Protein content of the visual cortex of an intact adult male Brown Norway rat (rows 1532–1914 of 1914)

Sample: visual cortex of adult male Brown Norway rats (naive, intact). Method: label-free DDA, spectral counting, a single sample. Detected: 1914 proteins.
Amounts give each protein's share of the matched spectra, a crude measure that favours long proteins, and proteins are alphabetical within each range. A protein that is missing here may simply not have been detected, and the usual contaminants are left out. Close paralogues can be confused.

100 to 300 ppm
Lysophosphatidic acid phosphatase type 6 (Acp6); ArfGAP with FG repeats 2 (Agfg2); Adenylate kinase 2, mitochondrial (Ak2); Alpha-aminoadipic semialdehyde dehydrogenase (Aldh7a1); Alpha-1,3/1,6-mannosyltransferase ALG2 (Alg2); AP-3 complex subunit delta-1 (Ap3d1); DCC-interacting protein 13-beta (Appl2); Rho guanine nucleotide exchange factor 9 (Arhgef9); Argininosuccinate synthase (Ass1); Ubiquitin-like modifier-activating enzyme ATG7 (Atg7); Plasma membrane calcium-transporting ATPase 1 (Atp2b1); Plasma membrane calcium-transporting ATPase 2 (Atp2b2).
2-oxoisovalerate dehydrogenase subunit beta, mitochondrial (Bckdhb); BTB/POZ domain-containing protein 8 (Btbd8); Calcium binding protein 39 (Cab39); Calcium-binding and coiled-coil domain-containing protein 1 (Calcoco1); Calcium/calmodulin-dependent protein kinase II inhibitor 1 (Camk2n1); Histone-arginine methyltransferase CARM1 (Carm1); Coiled-coil domain-containing protein 22 (Ccdc22); Complement factor H (Cfh); Charged multivesicular body protein 5 (Chmp5); Catechol O-methyltransferase (Comt); Coatomer subunit epsilon (Cope); Coronin (Coro2b).
Coactosin-like protein (Cotl1); Complexin 3 (Cplx3); Lambda-crystallin homolog (Cryl1); Cleavage stimulation factor subunit 2 (Cstf2); Cytohesin-2 (Cyth2); CXXC motif containing zinc binding protein (Czib); DNA damage inducible 1 homolog 2 (Ddi2); Protein DEK (Dek); DnaJ heat shock protein family (Hsp40) member B2 (Dnajb2); A-type potassium channel modulatory protein DPP6 (Dpp6); Enoyl-CoA delta isomerase 2 (Eci2); Eukaryotic translation elongation factor 1 epsilon 1 (Eef1e1).
Eukaryotic translation initiation factor 4C (Eif1ax); Eukaryotic translation initiation factor 3 subunit B (Eif3b); Eukaryotic initiation factor 4A-III (Eif4a3); Eukaryotic translation initiation factor 4E (Eif4e); Elongator complex protein 2 (Elp2); Electron transfer flavoprotein-ubiquinone oxidoreductase, mitochondrial (Etfdh); Exocyst complex component 8 (Exoc8); Far upstream element binding protein 3 (Fubp3); Galactose mutarotase (Galm); Glutamine amidotransferase-like class 1 domain-containing protein 1 (Gatd1); Guanine nucleotide-binding protein G(i) subunit alpha-2 (Gnai2); Guanine nucleotide-binding protein subunit beta-4 (Gnb4).
Beta-adrenergic receptor kinase 1 (Grk2); Glutathione S-transferase alpha-4 (Gsta4); 3-hydroxyisobutyryl-CoA hydrolase, mitochondrial (Hibch); Heterogeneous nuclear ribonucleoprotein F (Hnrnpf); (3R)-3-hydroxyacyl-CoA dehydrogenase (Hsd17b8); Putative hydroxypyruvate isomerase (Hyi); Isoleucine--tRNA ligase, mitochondrial (Iars2); Immunoglobulin superfamily member 8 (Igsf8); Kv channel-interacting protein 4 (Kcnip4); Kinesin-like protein KIF1A (Kif1a); LanC like glutathione S-transferase 2 (Lancl2); Lethal(2) giant larvae protein homolog 1 (Llgl1).
Peroxisomal biogenesis factor 19 (LOC102548286); Acyl-protein thioesterase 1 (Lypla1); MAP kinase-activating death domain protein (Madd); Membrane-associated guanylate kinase, WW and PDZ domain-containing protein 2 (Magi2); Muscleblind-like protein 1 (Mbnl1); Malic enzyme (Me2); Methionine aminopeptidase (Metap1); S-methyl-5'-thioadenosine phosphorylase (Mtap); Neural cell adhesion molecule 2 (Ncam2); Nuclear distribution protein nudE-like 1 (Ndel1); NADH dehydrogenase [ubiquinone] 1 alpha subcomplex assembly factor 3 (Ndufaf3); Arginine-hydroxylase NDUFAF5, mitochondrial (Ndufaf5).
N-terminal EF-hand calcium-binding protein 2 (Necab2); Protein numb homolog (Numb); Alpha-1-acid glycoprotein (Orm1); Ig lambda-2 chain C region (P20767); Peptidylglycine alpha-amidating monooxygenase (Pam); Polysaccharide biosynthesis domain containing 1 (Pbdc1); Phosphoenolpyruvate carboxykinase (Pck2); Phosphodiesterase (Pde1a); [Pyruvate dehydrogenase (acetyl-transferring)] kinase isozyme 2, mitochondrial (Pdk2); Peroxisomal membrane protein PEX14 (Pex14); PEX5-related protein (Pex5l); Phosphatidylinositol 5-phosphate 4-kinase type-2 alpha (Pip4k2a).
Phosphomannomutase (Pmm1); Protein phosphatase 1 regulatory subunit (Ppp1r12b); Protein phosphatase 1 regulatory subunit 21 (Ppp1r21); ProSAPiP1 protein, isoform CRA_a (Prosapip1); Proteasome activator complex subunit 1 (Psme1); Phosphoserine phosphatase (Psph); Tyrosine-protein phosphatase non-receptor type 11 (Ptpn11); Ras-related protein Rab-23 (Rab23); Ras-related protein Ral-B (Ralb); Serine hydrolase RBBP9 (Rbbp9); Trafficking protein particle complex subunit (rCG_58353); Rho-related GTP-binding protein RhoB (Rhob).
Ribulose-phosphate 3-epimerase (Rpe); Large ribosomal subunit protein uL1 (Rpl10a); Large ribosomal subunit protein eL29 (Rpl29); Large ribosomal subunit protein eL30 (Rpl30); Large ribosomal subunit protein uL29 (Rpl35); Small ribosomal subunit protein uS5 (Rps2); Short coiled-coil protein (Scoc); SEC14-like protein 2 (Sec14l2); Selenoprotein F (Selenof); WD40 repeat-containing protein SMU1 (Smu1); Testican-1 (Spock1); Serine and arginine repetitive matrix 1 (Srrm1).
TBC1 domain family member 17 (Tbc1d17); T-box brain transcription factor 1 (Tbr1); Transcription factor A, mitochondrial (Tfam); Mitochondrial import inner membrane translocase subunit Tim8 B (Timm8b); Tubulointerstitial nephritis antigen-like (Tinagl1); non-specific serine/threonine protein kinase (Tnik); Tankyrase 1 binding protein 1 (Tnks1bp1); Target of myb1 homolog (Chicken), isoform CRA_a (Tom1); Elongation factor Ts, mitochondrial (Tsfm); Translin (Tsn); Splicing factor U2AF subunit (U2af2); NEDD8-activating enzyme E1 catalytic subunit (Uba3).
Ubiquitin-associated protein 2 (Ubap2); Synaptic vesicle membrane protein VAT-1 homolog (Vat1); Non-selective voltage-gated ion channel VDAC2 (Vdac2); WASH complex subunit 1 (Washc1); Actin nucleation-promoting factor WASL (Wasl); Methylosome protein WDR77 (Wdr77); RCG33491, isoform CRA_a (Zfp207).

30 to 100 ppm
Pyruvate kinase (A0ABK0LH17); Large ribosomal subunit protein eL28 (AABR07016623.1); Complex I assembly factor ACAD9, mitochondrial (Acad9); Acyl-coenzyme A thioesterase 13 (Acot13); Acireductone dioxygenase (Adi1); Agrin (Agrn); Delta-aminolevulinic acid dehydratase (Alad); Protein AMBP (Ambp); Ankyrin 1 (Ank1); Ankyrin repeat domain-containing protein 34A (Ankrd34a); AP-1 complex subunit gamma (Ap1g1); Amyloid-beta A4 precursor protein-binding family A member 1 (Apba1); Apolipoprotein A-II (Apoa2); ADP-ribosylation factor GTPase-activating protein 2 (Arfgap2); Arginine and glutamate-rich protein 1 (Arglu1); Rho GTPase activating protein 23 (Arhgap23); Damage-control phosphatase ARMT1 (Armt1); Beta-arrestin-1 (Arrb1); Acid ceramidase (Asah1); Asparagine synthetase [glutamine-hydrolyzing] (Asns); Aspartoacylase (Aspa); RCG46046 (Astn1); Copper transport protein ATOX1 (Atox1).
ATP synthase F(1) complex subunit epsilon, mitochondrial (Atp5f1e); Renin receptor (Atp6ap2); Ataxin-10 (Atxn10); Beta-2-microglobulin (B2m); Pre-mRNA-splicing factor SPF27 (Bcas2); BCAS3 microtubule associated cell migration factor (Bcas3); BUB3 mitotic checkpoint protein (Bub3); Prelamin-A/C (C2.1); Cell adhesion molecule 4 (Cadm4); Calpastatin (Cast); Caveolae-associated protein 3 (Cavin3); Carbonyl reductase [NADPH] 3 (Cbr3); Coiled-coil domain-containing protein 25 (Ccdc25); CD2 antigen cytoplasmic tail-binding protein 2 (Cd2bp2); CD34 antigen (Predicted) (Cd34); CD59 glycoprotein (Cd59); CD9 antigen (Cd9); Serine/threonine-protein kinase MRCK beta (Cdc42bpb); CUGBP Elav-like family member 4 (Celf4); Carboxylesterase 1C (Ces1c); Mitochondrial intermembrane space import and assembly protein 40 (Chchd4); Chromogranin-A (Chga); Charged multivesicular body protein 2B (Chmp2b).
Anamorsin (Ciapin1); Carboxymethylenebutenolidase homolog (Cmbl); Cytochrome c oxidase assembly factor 7 (Coa7); Bifunctional coenzyme A synthase (Coasy); COMM domain containing 9 (Commd9); COP9 signalosome complex subunit 2 (Cops2); COP9 signalosome complex subunit 3 (Cops3); Ubiquinone biosynthesis monooxygenase COQ6, mitochondrial (Coq6); Copine-1 (Cpne1); Serine/threonine-protein phosphatase CPPED1 (Cpped1); Cleavage and polyadenylation specificity factor subunit 6 (Cpsf6); Quinone oxidoreductase (Cryz); Chondroitin sulfate proteoglycan 5 (Cspg5); Cathepsin S (Ctss); DDB1- and CUL4-associated factor 7 (Dcaf7); Dynactin subunit 1 (Dctn1); Dynactin subunit 6 (Dctn6); L-xylulose reductase (Dcxr); Probable ATP-dependent RNA helicase DDX23 (Ddx23); DIRAS family GTPase 2 (Diras2); DnaJ (Hsp40) homolog, subfamily B, member 4 (Dnajb4); Protein dpy-30 homolog (Dpy30); Dystrobrevin, alpha (Dtna).
Dishevelled segment polarity protein 3 (Dvl3); Ethylmalonyl-CoA decarboxylase (Echdc1); Eukaryotic translation initiation factor 6 (Eif6); ER membrane protein complex subunit 8 (Emc8); Ectonucleotide pyrophosphatase/phosphodiesterase family member 5 (Enpp5); Transcription and mRNA export factor ENY2 (Eny2); receptor protein-tyrosine kinase (Epha4); EWS RNA-binding protein 1 (Ewsr1); Family with sequence similarity 169, member A (Fam169a); Farnesyl pyrophosphate synthase (Fdps); Ferredoxin-2, mitochondrial (Fdx2); NADPH:adrenodoxin oxidoreductase, mitochondrial (Fdxr); Fibroblast growth factor 12 (Fgf12); Four and a half LIM domains protein 1 (Fhl1); Flotillin-1 (Flot1); Flotillin-2 (Flot2); Formin-binding protein 1-like (Fnbp1l); RNA-binding protein FXR1 (Fxr1); Glutamate decarboxylase 1 (Gad1); N-acetylgalactosamine-6-sulfatase (Galns); Glutamate--cysteine ligase catalytic subunit (Gclc); Elongation factor G, mitochondrial (Gfm1); GDP-L-fucose synthase (Gfus).
Mannose-1-phosphate guanylyltransferase catalytic subunit beta (Gmppb); GMP reductase 1 (Gmpr); Guanine nucleotide-binding protein-like 1 (Gnl1); COP9 signalosome complex subunit 1 (Gps1); Glutathione peroxidase 3 (Gpx3); Phospholipid hydroperoxide glutathione peroxidase (Gpx4); Glycogen synthase kinase-3 beta (Gsk3b); glutathione transferase (Gstt3); Maleylacetoacetate isomerase (Gstz1); Host cell factor 1 (Hcfc1); High mobility group nucleosome-binding domain-containing protein 3 (Hmgn3); High mobility group nucleosome-binding domain-containing protein 5 (Hmgn5); Heat shock 70 kDa protein 1B (Hspa1b); Huntingtin interacting protein K (Hypk); Interleukin enhancer-binding factor 3 (Ilf3); Importin 9 (Ipo9); Probable E3 ubiquitin-protein ligase IRF2BPL (Irf2bpl); IST1 homolog (Ist1); Integrin subunit alpha V (Itgav); Potassium channel tetramerization domain containing 16 (Kctd16); Kinesin-like protein KIF2A (Kif2a); Kynurenine--oxoglutarate transaminase 3 (Kyat3); Ragulator complex protein LAMTOR5 (Lamtor5).
Protein lin-7 homolog B (Lin7b); Protein LSM12 homolog (Lsm12); U6 snRNA-associated Sm-like protein LSm2 (Lsm2); U6 snRNA-associated Sm-like protein LSm3 (Lsm3); Core histone macro-H2A (Macroh2a2); MAP7 domain-containing protein 1 (Map7d1); Methionine--tRNA ligase, cytoplasmic (Mars1); S-adenosylmethionine synthase isoform type-2 (Mat2a); Methylcrotonoyl-CoA carboxylase beta chain, mitochondrial (Mccc2); Methylmalonyl CoA epimerase (Mcee); NADP-dependent malic enzyme (Me1); Male-enhanced antigen 1 (Mea1); Mitochondrial fission factor (Mff); Muscular LMNA-interacting protein (Mlip); MOB-like protein phocein (Mob4); Ras-related protein M-Ras (Mras); Large ribosomal subunit protein mL40 (Mrpl40); Mitochondrial ribosomal protein S22 (Mrps22); Small ribosomal subunit protein mS26 (Mrps26); Mitochondrial transcription rescue factor 1 (Mtres1); Multivesicular body subunit 12B (Mvb12b); Nucleosome assembly protein 1-like 5 (Nap1l5); Neuronal calcium sensor 1 (Ncs1).
NADH dehydrogenase [ubiquinone] 1 beta subcomplex subunit 8, mitochondrial (Ndufb8); NADH dehydrogenase [ubiquinone] iron-sulfur protein 7, mitochondrial (Ndufs7); Nectin-1 (Nectin1); E3 ubiquitin-protein ligase NEDD4 (Nedd4); NFU1 iron-sulfur cluster scaffold homolog, mitochondrial (Nfu1); Ephexin-1 (Ngef); NFKB inhibitor interacting Ras-like 1 (Nkiras1); NudC domain-containing protein 2 (Nudcd2); Nuclear FMR1 interacting protein 2 (Nufip2); Nuclear pore complex protein Nup98-Nup96 (Nup98); Opalin (Opalin); 5-oxoprolinase (Oplah); Polyadenylate-binding protein (Pabpc4); Polyadenylate-binding protein-interacting protein 1 (Paip1); Poly(rC) binding protein 3 (Pcbp3); Ethanolamine-phosphate cytidylyltransferase (Pcyt2); Retinal rod rhodopsin-sensitive cGMP 3',5'-cyclic phosphodiesterase subunit delta (Pde6d); Prefoldin subunit 4 (Pfdn4); 6-phosphogluconate dehydrogenase, decarboxylating (Pgd); Phosphatidylinositol-binding clathrin assembly protein (Picalm); Membrane-associated phosphatidylinositol transfer protein 1 (Pitpnm1); cAMP-dependent protein kinase inhibitor gamma (Pkig); Phospholipase A-2-activating protein (Plaa).
PTPRF interacting protein alpha 2 (Ppfia2); Peptidyl-prolyl cis-trans isomerase F, mitochondrial (Ppif); Protein phosphatase 1B (Ppm1b); Protein phosphatase 1F (Ppm1f); Protein phosphatase 1 regulatory subunit (Ppp1r12c); Serine/threonine-protein phosphatase 2A 55 kDa regulatory subunit B delta isoform (Ppp2r2d); Protein kinase C gamma type (Prkcg); Interferon-inducible double-stranded RNA-dependent protein kinase activator A (Prkra); Protein arginine N-methyltransferase 5 (Prmt5); Proline rich 36 (Prr36); 26S proteasome non-ATPase regulatory subunit 13 (Psmd13); 26S proteasome non-ATPase regulatory subunit 8 (Psmd8); Pyrroline-5-carboxylate reductase 2 (Pycr2); PYM homolog 1, exon junction complex associated factor (Pym1); Rat hemoglobin beta-chain (Q63223); small monomeric GTPase (Q7TQ88); small monomeric GTPase (Rab5b); Geranylgeranyl transferase type-2 subunit beta (Rabggtb); Ran GTPase-activating protein 1 (Rangap1); Ras-related protein Rap-1A (Rap1a); Ras-related protein Rap-2b (Rap2b); RCG64324 (Rbbp4); RNA binding protein fox-1 homolog 1 (Rbfox1).
4a-hydroxytetrahydrobiopterin dehydratase (rCG_24178); 26 kDa cell surface protein TAPA-1 (rCG_47614); Programmed cell death protein 5 (rCG_53732); RCG62174, isoform CRA_b (rCG_62174); N-acylglucosamine 2-epimerase (Renbp); RNA-binding protein with serine-rich domain 1 (Rnps1); Protein rogdi homolog (Rogdi); Large ribosomal subunit protein eL14 (Rpl14); Large ribosomal subunit protein uL14 (Rpl23); Large ribosomal subunit protein uL24 (Rpl26); Large ribosomal subunit protein eL34 (Rpl34); Large ribosomal subunit protein eL36 (Rpl36); Regulation of nuclear pre-mRNA domain-containing protein (Rprd1b); Small ribosomal subunit protein eS10 (Rps10); Small ribosomal subunit protein uS17 (Rps11); Small ribosomal subunit protein eS17 (Rps17); Small ribosomal subunit protein uS13 (Rps18); Small ribosomal subunit protein uS10 (Rps20); Small ribosomal subunit protein eS26 (Rps26); Ras-related GTP-binding protein (Rragc); RWD domain-containing protein 1 (Rwdd1); RWD domain-containing protein 4 (Rwdd4); Serpin family F member 2 (Serpinf2).
Actin-histidine N-methyltransferase (Setd3); Splicing factor 3A subunit 2 (Sf3a2); Shisa family member 7 (Shisa7); Serine/threonine-protein kinase SIK3 (Sik3); NAD-dependent protein deacylase sirtuin-5, mitochondrial (Sirt5); Na-K-Cl cotransporter (Slc12a2); Vesicular glutamate transporter 1 (Slc17a7); Solute carrier family 39 member 10 (Slc39a10); SWI/SNF-related matrix-associated actin-dependent regulator of chromatin subfamily E member 1 (Smarce1); U1 small nuclear ribonucleoprotein A (Snrpa); Small nuclear ribonucleoprotein-associated protein B (Snrpb); U1 small nuclear ribonucleoprotein C (Snrpc); Small nuclear ribonucleoprotein Sm D3 (Snrpd3); SNW domain-containing protein 1 (Snw1); Sorting nexin-5 (Snx5); SPARC (Sparc); Serine and arginine rich splicing factor 10 (Srsf10); Serine and arginine rich splicing factor 11 (Srsf11); Syntaxin-binding protein 5 (Stxbp5); Small ubiquitin-related modifier 1 (Sumo1); Small ubiquitin-related modifier 2 (Sumo2); Sushi domain containing 2 (Susd2); Synaptic vesicle glycoprotein 2B (Sv2b).
DNA repair protein SWI5 homolog (Swi5); Synaptojanin-2-binding protein (Synj2bp); Tubulin-specific chaperone E (Tbce); Tectonin beta-propeller repeat-containing protein 1 (Tecpr1); RCG50655 (Tfcp2); GOLD domain-containing protein (Tmed8); Tropomodulin 3 (Tmod3); Tripeptidyl-peptidase 1 (Tpp1); Transformer 2 alpha (Tra2a); Trafficking protein particle complex subunit 2B (Trappc2b); Pre-rRNA-processing protein TSR2 homolog (Tsr2); Tetratricopeptide repeat protein 7B (Ttc7b); Tubulin beta-4B chain (Tubb4b); Thioredoxin reductase 2, mitochondrial (Txnrd2); Ubiquitin-associated domain-containing protein 1 (Ubac1); Ubiquitin-conjugating enzyme E2 K (Ube2k); Ubiquitin-conjugating enzyme E2 Z (Ube2z); Ubiquilin-4 (Ubqln4); UBX domain-containing protein 2B (Ubxn2b); Complex III subunit 9 (Uqcr10); Valine--tRNA ligase (Vars1); Vesicle amine transport 1-like (Vat1l); Vacuolar protein sorting 37C (Yeast) (Predicted) (Vps37c).
Vacuolar protein sorting-associated protein VTA1 homolog (Vta1); WAS/WASL-interacting protein family member 3 (Wipf3); RCG21454 (Zbed5).